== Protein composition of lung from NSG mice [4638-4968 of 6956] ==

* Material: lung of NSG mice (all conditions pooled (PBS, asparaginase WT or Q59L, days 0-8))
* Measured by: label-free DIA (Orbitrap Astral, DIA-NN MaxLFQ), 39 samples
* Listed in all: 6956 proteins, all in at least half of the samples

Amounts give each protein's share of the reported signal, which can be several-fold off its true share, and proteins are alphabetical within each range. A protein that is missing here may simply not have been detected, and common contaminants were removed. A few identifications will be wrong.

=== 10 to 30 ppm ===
gene	protein_id	name
Aaas	P58742	Aladin
Abca9	Q8K449	ATP-binding cassette sub-family A member 9
Abcc1	O35379	Multidrug resistance-associated protein 1
Abcc4	E9Q236	ATP-binding cassette sub-family C member 4
Abcd2	Q61285	ATP-binding cassette sub-family D member 2
Abhd1	Q9QZC8	Protein ABHD1
Abhd6	Q8R2Y0	Monoacylglycerol lipase ABHD6
Ablim2	Q8BL65	Actin-binding LIM protein 2
Adam9	Q61072	Disintegrin and metalloproteinase domain-containing protein 9
Adpgk	Q8VDL4	ADP-dependent glucokinase
Afap1	Q80YS6	Actin filament-associated protein 1
Ahctf1	Q8CJF7	Protein ELYS
Ahr	P30561	Aryl hydrocarbon receptor
Akr1c19	G3X9Y6	Aldo-keto reductase family 1, member C19
Akt1s1	Q9D1F4	Proline-rich AKT1 substrate 1
Alox5	P48999	Polyunsaturated fatty acid 5-lipoxygenase
Anapc7	Q9WVM3	Anaphase-promoting complex subunit 7
Ank2	Q8C8R3	Ankyrin-2
Ap4e1	Q80V94	AP-4 complex subunit epsilon-1
Arhgap4	B1AUY3	Rho GTPase activating protein 4
Arhgef38	Q80VK6	Rho guanine nucleotide exchange factor 38
Arhgef5	E9Q7D5	Rho guanine nucleotide exchange factor 5
Art3	Q8R2G4	Ecto-ADP-ribosyltransferase 3
Atg16l1	Q8C0J2	Autophagy-related protein 16-1
Atpaf1	Q811I0	ATP synthase mitochondrial F1 complex assembly factor 1
Avil	O88398	Advillin
B3gat3	P58158	Galactosylgalactosylxylosylprotein 3-beta-glucuronosyltransferase 3
Baz1a	O88379	Bromodomain adjacent to zinc finger domain protein 1A
Bltp1	A2AAE1	Bridge-like lipid transfer protein family member 1
Btaf1	E9QAE3	B-TFIID TATA-box binding protein associated factor 1
C1qtnf5	Q8K479	Complement C1q tumor necrosis factor-related protein 5
Calcoco1	Q8CGU1	Calcium-binding and coiled-coil domain-containing protein 1
Calhm2	Q8VEC4	Calcium homeostasis modulator protein 2
Capn7	Q9R1S8	Calpain-7
Ccdc88a	Q5SNZ0	Girdin
Cd84	Q18PI6	SLAM family member 5
Cdk13	Q69ZA1	Cyclin-dependent kinase 13
Cdk18	Q04899	Cyclin-dependent kinase 18
Cep250	Q60952	Centrosome-associated protein CEP250
Ces2c	Q91WG0	Acylcarnitine hydrolase
Chid1	Q922Q9	Chitinase domain-containing protein 1
Cln5	Q3UMW8	Bis(monoacylglycero)phosphate synthase CLN5
Cnpy3	Q9DAU1	Protein canopy homolog 3
Cobl	Q5NBX1	Protein cordon-bleu
Col6a6	Q8C6K9	Collagen alpha-6(VI) chain
Commd10	Q8JZY2	COMM domain-containing protein 10
Cops7b	Q8BV13	COP9 signalosome complex subunit 7b
Coq8b	Q566J8	Atypical kinase COQ8B, mitochondrial
Cpne8	Q9DC53	Copine-8
Cracdl	E9Q3M9	Capping protein inhibiting regulator of actin like
Crip2	Q9DCT8	Cysteine-rich protein 2
Crot	Q9DC50	Peroxisomal carnitine O-octanoyltransferase
Crtc1	Q68ED7	CREB-regulated transcription coactivator 1
Crybg3	Q80W49	Beta/gamma crystallin domain-containing protein 3
Cryzl2	Q3UNZ8	Quinone oxidoreductase-like protein 2
Ctdnep1	Q3TP92	CTD nuclear envelope phosphatase 1
Ctdspl2	Q8BG15	CTD small phosphatase-like protein 2
Ctsl	P06797	Procathepsin L
Cwf19l1	Q8CI33	CWF19-like protein 1
Cyld	Q80TQ2	Ubiquitin carboxyl-terminal hydrolase CYLD
Dda1	Q9D9Z5	DET1- and DDB1-associated protein 1
Ddx27	Q921N6	Probable ATP-dependent RNA helicase DDX27
Ddx47	Q9CWX9	Probable ATP-dependent RNA helicase DDX47
Decr2	Q9WV68	Peroxisomal 2,4-dienoyl-CoA reductase [(3E)-enoyl-CoA-producing]
Dffa	O54786	DNA fragmentation factor subunit alpha
Dgka	O88673	Diacylglycerol kinase alpha
Dhx58	Q99J87	ATP-dependent RNA helicase DHX58
Dip2a	Q8BWT5	Disco-interacting protein 2 homolog A
Dmxl2	Q8BPN8	DmX-like protein 2
Dnase1l1	Q9D7J6	Deoxyribonuclease-1-like 1
Dohh	Q99LN9	Deoxyhypusine hydroxylase
Dok1	P97465	Docking protein 1
Dvl3	Q61062	Segment polarity protein dishevelled homolog DVL-3
Ebna1bp2	Q9D903	Probable rRNA-processing protein EBP2
Ebp	P70245	3-beta-hydroxysteroid-Delta(8),Delta(7)-isomerase
Eef2k	O08796	Eukaryotic elongation factor 2 kinase
Efnb2	P52800	Ephrin-B2
Egfl7	Q9QXT5	Epidermal growth factor-like protein 7
Ehhadh	Q9DBM2	Peroxisomal bifunctional enzyme
Eif2b1	Q99LC8	Translation initiation factor eIF2B subunit alpha
Eif2d	Q61211	Eukaryotic translation initiation factor 2D
Eif2s3y	Q9Z0N2	Eukaryotic translation initiation factor 2 subunit 3, Y-linked
Elmo3	Q8BYZ7	Engulfment and cell motility protein 3
Eml3	Q8VC03	Echinoderm microtubule-associated protein-like 3
Enpp1	P06802	Ectonucleotide pyrophosphatase/phosphodiesterase family member 1
Ephx2	P34914	Bifunctional epoxide hydrolase 2
Epn3	Q91W69	Epsin-3
Ergic2	Q9CR89	Endoplasmic reticulum-Golgi intermediate compartment protein 2
Esrp2	Q8K0G8	Epithelial splicing regulatory protein 2
Eva1b	Q8K2Y3	Protein eva-1 homolog B
Evi2b	Q8VD58	Protein EVI2B
Evi5l	H3BKQ3	Ecotropic viral integration site 5 like
F13b	Q07968	Coagulation factor XIII B chain
F9	P16294	Coagulation factor IX
Fam162a	Q9D6U8	Protein FAM162A
Fam83h	Q148V8	Protein FAM83H
Fbxw11	Q5SRY7	F-box/WD repeat-containing protein 11
Fbxw8	Q8BIA4	F-box/WD repeat-containing protein 8
Fibp	Q9JI19	Acidic fibroblast growth factor intracellular-binding protein
Fndc3b	Q6NWW9	Fibronectin type III domain-containing protein 3B
Gab2	Q9Z1S8	GRB2-associated-binding protein 2
Gemin5	Q8BX17	Gem-associated protein 5
Ggt1	Q60928	Glutathione hydrolase 1 proenzyme
Gmip	Q6PGG2	GEM-interacting protein
Gna14	P30677	Guanine nucleotide-binding protein subunit alpha-14
Golph3l	Q8R088	Golgi phosphoprotein 3-like
Gorasp1	Q91X51	Golgi reassembly-stacking protein 1
Gpaa1	Q9WTK3	GPI-anchor transamidase component GPAA1
Gpc1	Q9QZF2	Glypican-1
Hace1	Q3U0D9	E3 ubiquitin-protein ligase HACE1
Hdac5	Q9Z2V6	Histone deacetylase 5
Heatr3	Q8BQM4	HEAT repeat-containing protein 3
Helz2	E9QAM5	3'-5' exoribonuclease HELZ2
Herc2	Q4U2R1	E3 ubiquitin-protein ligase HERC2
Hgh1	Q8C3I8	Protein HGH1 homolog
Hmbs	P22907	Porphobilinogen deaminase
Ifit2	Q64112	Interferon-induced protein with tetratricopeptide repeats 2
Igsf8	Q8R366	Immunoglobulin superfamily member 8
Impa2	Q91UZ5	Inositol monophosphatase 2
Impact	O55091	Protein IMPACT
Inpp4a	Q9EPW0	Inositol polyphosphate-4-phosphatase type I A
Ints8	Q80V86	Integrator complex subunit 8
Ints9	Q8K114	Integrator complex subunit 9
Ipo13	Q8K0C1	Importin-13
Irak4	Q8R4K2	Interleukin-1 receptor-associated kinase 4
Itga9	B8JK39	Integrin alpha-9
Kdelr1	Q99JH8	ER lumen protein-retaining receptor 1
Kdm2a	P59997	Lysine-specific demethylase 2A
Kdm3b	Q6ZPY7	Lysine-specific demethylase 3B
Kif1a	P33173	Kinesin-like protein KIF1A
Klhl9	Q6ZPT1	Kelch-like protein 9
Lrrc8d	Q8BGR2	Volume-regulated anion channel subunit LRRC8D
Lsr	Q99KG5	Lipolysis-stimulated lipoprotein receptor
Map3k5	O35099	Mitogen-activated protein kinase kinase kinase 5
Map4k3	Q99JP0	Mitogen-activated protein kinase kinase kinase kinase 3
Map7	O88735	Ensconsin
Marchf5	Q3KNM2	E3 ubiquitin-protein ligase MARCHF5
Mast4	Q811L6	Microtubule-associated serine/threonine-protein kinase 4
Mbd3	Q9Z2D8	Methyl-CpG-binding domain protein 3
Mcf2l	Q64096	Guanine nucleotide exchange factor DBS
Me3	Q8BMF3	NADP-dependent malic enzyme, mitochondrial
Meak7	Q8K0P3	MTOR-associated protein MEAK7
Med22	Q62276	Mediator of RNA polymerase II transcription subunit 22
Med24	Q99K74	Mediator of RNA polymerase II transcription subunit 24
Mettl14	Q3UIK4	N(6)-adenosine-methyltransferase non-catalytic subunit METTL14
Mib1	Q80SY4	E3 ubiquitin-protein ligase MIB1
Mical3	Q8CJ19	[F-actin]-monooxygenase MICAL3
Miga2	Q8BK03	Mitoguardin 2
Mki67	E9PVX6	Proliferation marker protein Ki-67
Mmp19	Q9JHI0	Matrix metalloproteinase-19
Mmp2	P33434	72 kDa type IV collagenase
Mpdz	Q8VBX6	Multiple PDZ domain protein
Mrpl10	Q3TBW2	Large ribosomal subunit protein uL10m
Mrpl19	Q9D338	Large ribosomal subunit protein bL19m
Mrpl22	Q8BU88	Large ribosomal subunit protein uL22m
Mrpl24	Q9CQ06	Large ribosomal subunit protein uL24m
Mrpl37	Q921S7	Large ribosomal subunit protein mL37
Mrpl4	Q9DCU6	Large ribosomal subunit protein uL4m
Mrpl9	Q99N94	Large ribosomal subunit protein bL9m
Mrps23	Q8VE22	Small ribosomal subunit protein mS23
Mrps26	Q80ZS3	Small ribosomal subunit protein mS26
Mrps28	Q9CY16	Small ribosomal subunit protein bS1m
Mrps34	Q9JIK9	Small ribosomal subunit protein mS34
Mrps5	Q99N87	Small ribosomal subunit protein uS5m
Msh6	P54276	DNA mismatch repair protein Msh6
Msto1	Q2YDW2	Protein misato homolog 1
Mtcl3	Q6NZL0	Microtubule cross-linking factor 3
Mvd	Q99JF5	Diphosphomevalonate decarboxylase
Mxra7	Q9CZH7	Matrix-remodeling-associated protein 7
Nadk	P58058	NAD kinase
Nav1	Q8CH77	Neuron navigator 1
Ncam1	P13595	Neural cell adhesion molecule 1
Nckap5	E9QAE1	NCK-associated protein 5
Ncor1	Q60974	Nuclear receptor corepressor 1
Ndufaf6	A2AIL4	NADH dehydrogenase (ubiquinone) complex I, assembly factor 6
Nf2	P46662	Merlin
Nfyc	P70353	Nuclear transcription factor Y subunit gamma
Nhsl3	A2A7S8	NHS-like protein 3
Nipbl	Q6KCD5	Nipped-B-like protein
Nme9	A0A1L1SUL6	Thioredoxin domain-containing protein 6
Nod1	Q8BHB0	Nucleotide-binding oligomerization domain-containing protein 1
Npy	P57774	Pro-neuropeptide Y
Nrf1	Q9WU00	Nuclear respiratory factor 1
Ntan1	Q64311	Protein N-terminal asparagine amidohydrolase
Ntmt1	Q8R2U4	N-terminal Xaa-Pro-Lys N-methyltransferase 1
Nub1	P54729	NEDD8 ultimate buster 1
Oard1	Q8R5F3	ADP-ribose glycohydrolase OARD1
Odf2	A3KGV1	Outer dense fiber protein 2
P33monox	Q9DBN4	Putative monooxygenase p33MONOX
Pak3	Q61036	Serine/threonine-protein kinase PAK 3
Pam16	Q9CQV1	Mitochondrial import inner membrane translocase subunit TIM16
Pank2	Q7M753	Pantothenate kinase 2, mitochondrial
Patl1	Q3TC46	Protein PAT1 homolog 1
Pcbp3	P57722	Poly(rC)-binding protein 3
Pcid2	Q8BFV2	PCI domain-containing protein 2
Pcmtd2	Q8BHD8	Protein-L-isoaspartate O-methyltransferase domain-containing protein 2
Pex3	Q9QXY9	Peroxisomal biogenesis factor 3
Pex5	O09012	Peroxisomal targeting signal 1 receptor
Pip5k1a	P70182	Phosphatidylinositol 4-phosphate 5-kinase type-1 alpha
Pkp3	Q9QY23	Plakophilin-3
Plekha6	Q7TQG1	Pleckstrin homology domain-containing family A member 6
Plekho1	Q9JIY0	Pleckstrin homology domain-containing family O member 1
Plod2	Q9R0B9	Procollagen-lysine,2-oxoglutarate 5-dioxygenase 2
Plxnb1	Q8CJH3	Plexin-B1
Pnpla6	Q3TRM4	Patatin-like phospholipase domain-containing protein 6
Pofut2	Q8VHI3	GDP-fucose protein O-fucosyltransferase 2
Pold1	P52431	DNA polymerase delta catalytic subunit
Pold3	Q9EQ28	DNA polymerase delta subunit 3
Polr2c	P97760	DNA-directed RNA polymerase II subunit RPB3
Ppat	Q8CIH9	Amidophosphoribosyltransferase
Ppp6r2	Q8R3Q2	Serine/threonine-protein phosphatase 6 regulatory subunit 2
Prkcq	Q02111	Protein kinase C theta type
Prkg2	Q61410	cGMP-dependent protein kinase 2
Prxl2b	Q9DB60	Prostamide/prostaglandin F synthase
Psme3ip1	Q91WE2	PSME3-interacting protein
Ptdss1	Q99LH2	Phosphatidylserine synthase 1
Ptpn21	Q62136	Tyrosine-protein phosphatase non-receptor type 21
Ptprs	B0V2N1	Receptor-type tyrosine-protein phosphatase S
Pum3	Q8BKS9	Pumilio homolog 3
Pwp1	Q99LL5	Periodic tryptophan protein 1 homolog
Q8K039	Q8K039	Uncharacterized protein KIAA1143 homolog
Q91Z58	Q91Z58	Uncharacterized protein C6orf132 homolog
R3hdm1	E9Q9Q2	R3H domain containing 1
Rab19	P35294	Ras-related protein Rab-19
Rab38	Q8QZZ8	Ras-related protein Rab-38
Rab44	Q8CB87	Ras-related protein Rab-44
Rabgap1l	A6H6A9	Rab GTPase-activating protein 1-like
Rabl3	Q9D4V7	Rab-like protein 3
Rad50	P70388	DNA repair protein RAD50
Rapgef5	Q8C0Q9	Rap guanine nucleotide exchange factor 5
Rbm15	Q0VBL3	RNA-binding protein 15
Rbm7	Q9CQT2	RNA-binding protein 7
Retreg3	Q9CQV4	Reticulophagy regulator 3
Retsat	Q64FW2	All-trans-retinol 13,14-reductase
Rhpn2	Q8BWR8	Rhophilin-2
Rin2	Q9D684	Ras and Rab interactor 2
Rint1	Q8BZ36	RAD50-interacting protein 1
Rit1	P70426	GTP-binding protein Rit1
RO60	O08848	RNA-binding protein Ro60
Rogdi	Q3TDK6	Protein rogdi homolog
Rps6ka4	Q9Z2B9	Ribosomal protein S6 kinase alpha-4
Rsph1	Q8VIG3	Radial spoke head 1 homolog
Rsrc2	A2RTL5	Arginine/serine-rich coiled-coil protein 2
Rufy3	Q9D394	Protein RUFY3
Saa1	P05366	Serum amyloid A-1 protein
Sash3	Q8K352	SAM and SH3 domain-containing protein 3
Sdc1	P18828	Syndecan-1
Sdc4	O35988	Syndecan-4
Sec11c	Q9D8V7	Signal peptidase complex catalytic subunit SEC11C
Sec62	Q8BU14	Translocation protein SEC62
Selenot	P62342	Thioredoxin reductase-like selenoprotein T
Selp	Q01102	P-selectin
Sema7a	Q9QUR8	Semaphorin-7A
Sephs2	P97364	Selenide, water dikinase 2
Setd7	Q8VHL1	Histone-lysine N-methyltransferase SETD7
Sgms1	Q8VCQ6	Phosphatidylcholine:ceramide cholinephosphotransferase 1
Sh2d3c	Q9QZS8	SH2 domain-containing protein 3C
Sh3d19	Q91X43	SH3 domain-containing protein 19
Shpk	Q9D5J6	Sedoheptulokinase
Sil1	Q9EPK6	Nucleotide exchange factor SIL1
Sipa1l1	Q8C0T5	Signal-induced proliferation-associated 1-like protein 1
Sipa1l3	G3X9J0	Signal-induced proliferation-associated 1-like protein 3
Slamf1	Q9QUM4	Signaling lymphocytic activation molecule
Slc1a3	P56564	Excitatory amino acid transporter 1
Slc25a17	O70579	Peroxisomal membrane protein PMP34
Smad5	P97454	Mothers against decapentaplegic homolog 5
Smc2	Q8CG48	Structural maintenance of chromosomes protein 2
Smim20	D3Z7Q2	Small integral membrane protein 20
Snx13	Q6PHS6	Sorting nexin-13
Snx19	Q6P4T1	Sorting nexin-19
Snx30	Q8CE50	Sorting nexin-30
Spag7	Q7TNE3	Sperm-associated antigen 7
Srbd1	Q497V5	S1 RNA-binding domain-containing protein 1
Stk39	Q9Z1W9	STE20/SPS1-related proline-alanine-rich protein kinase
Suox	Q8R086	Sulfite oxidase, mitochondrial
Svep1	A2AVA0	Sushi, von Willebrand factor type A, EGF and pentraxin domain-containing protein 1
Syngap1	F6SEU4	Ras/Rap GTPase-activating protein SynGAP
Tab1	Q8CF89	TGF-beta-activated kinase 1 and MAP3K7-binding protein 1
Taf4	E9QAP7	TATA-box binding protein associated factor 4
Taf9b	Q6NZA9	Transcription initiation factor TFIID subunit 9B
Tamalin	Q9JJA9	General receptor for phosphoinositides 1-associated scaffold protein
Tbc1d22a	Q8R5A6	TBC1 domain family member 22A
Tbc1d24	Q3UUG6	TBC1 domain family member 24
Tcp11l2	Q8K1H7	T-complex protein 11-like protein 2
Tep1	P97499	Telomerase protein component 1
Terf2	O35144	Telomeric repeat-binding factor 2
Tex10	Q3URQ0	Testis-expressed protein 10
Tgtp2/Tgtp1	Q3T9E4	T-cell-specific guanine nucleotide triphosphate-binding protein 2
Thbs3	Q05895	Thrombospondin-3
Thoc6	Q5U4D9	THO complex subunit 6 homolog
Thumpd3	P97770	tRNA (guanine(6)-N(2))-methyltransferase THUMP3
Timm10	P62073	Mitochondrial import inner membrane translocase subunit Tim10
Tmed1	Q3V009	Transmembrane emp24 domain-containing protein 1
Tmem259	Q8CIV2	Membralin
Tomm40l	Q9CZR3	Mitochondrial import receptor subunit TOM40B
Tor1a	Q9ER39	Torsin-1A
Triap1	Q9D8Z2	TP53-regulated inhibitor of apoptosis 1
Trim21	Q62191	E3 ubiquitin-protein ligase TRIM21
Trim30a	P15533	Tripartite motif-containing protein 30A
Trim32	Q8CH72	E3 ubiquitin-protein ligase TRIM32
Trim33	Q99PP7	E3 ubiquitin-protein ligase TRIM33
Trim47	Q8C0E3	E3 ubiquitin-protein ligase TRIM47
Trmt10c	Q3UFY8	tRNA methyltransferase 10 homolog C
Trmt5	Q9D0C4	tRNA (guanine(37)-N(1))-methyltransferase
Trp53i11	Q4QQM4	Tumor protein p53-inducible protein 11
Tssc4	Q9JHE7	U5 small nuclear ribonucleoprotein TSSC4
Ttc9	Q3V038	Tetratricopeptide repeat protein 9A
Txndc15	Q6P6J9	Thioredoxin domain-containing protein 15
Txnip	Q8BG60	Thioredoxin-interacting protein
Txnl4a	P83877	Thioredoxin-like protein 4A
Ube2g1	P62254	Ubiquitin-conjugating enzyme E2 G1
Ubfd1	Q78JW9	Ubiquitin domain-containing protein UBFD1
Ubp1	Q811S7	Upstream-binding protein 1
Upf3b	Q3ULL6	UPF3 regulator of nonsense transcripts homolog B (yeast)
Usp33	Q8R5K2	Ubiquitin carboxyl-terminal hydrolase 33
Vipas39	Q8BGQ1	Spermatogenesis-defective protein 39 homolog
Vps41	Q5KU39	Vacuolar protein sorting-associated protein 41 homolog
Wapl	Q65Z40	Wings apart-like protein homolog
Wars2	Q9CYK1	Tryptophan--tRNA ligase, mitochondrial
Wdr47	Q8CGF6	WD repeat-containing protein 47
Wdtc1	Q80ZK9	WD and tetratricopeptide repeats protein 1
Wwp2	Q9DBH0	NEDD4-like E3 ubiquitin-protein ligase WWP2
Xpc	P51612	DNA repair protein complementing XP-C cells homolog
Xrcc1	Q60596	DNA repair protein XRCC1
Yipf3	Q3UDR8	Protein YIPF3
Ythdc2	B2RR83	3'-5' RNA helicase YTHDC2
Zbp1	Q9QY24	Z-DNA-binding protein 1
Zc3h14	Q8BJ05	Zinc finger CCCH domain-containing protein 14
Zfyve1	Q810J8	Zinc finger FYVE domain-containing protein 1
Zfyve21	Q8VCM3	Zinc finger FYVE domain-containing protein 21
Zhx2	Q8C0C0	Zinc fingers and homeoboxes protein 2